# Escherichia coli yoaE (UPF0053 inner membrane protein YoaE) [P0AEC0]

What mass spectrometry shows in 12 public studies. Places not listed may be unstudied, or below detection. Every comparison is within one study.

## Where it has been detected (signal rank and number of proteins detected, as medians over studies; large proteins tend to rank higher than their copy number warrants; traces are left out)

cultured cells; #1400 of 2200 (10 studies, middle half 1200 to 1600)

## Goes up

Escherichia coli K-12 cells | editing-deficient IleRS vs wild-type IleRS, both with clpB deletion and valine added | 1.7-fold (n=4)
Escherichia coli K-12 cells | valine added vs no addition, editing-deficient IleRS with clpB deletion | 1.7-fold (n=4)
Escherichia coli clinical isolate 1 cultured to early stationary phase | cystobactamid-resistant mutant vs wild type | 1.7-fold (n=4)

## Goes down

20S particles from sucrose gradients of Escherichia coli K-12 cells vs 30S ribosomal particles from sucrose gradients of Escherichia coli K-12 cells | 20S particles vs 30S particles, both in rneΔMTS strain | 3.3-fold (n=3)
Escherichia coli ATCC 25922 grown to early stationary phase in Mueller-Hinton broth | nitroxoline-resistant mutant M1 vs wild type | 1.6-fold (n=4)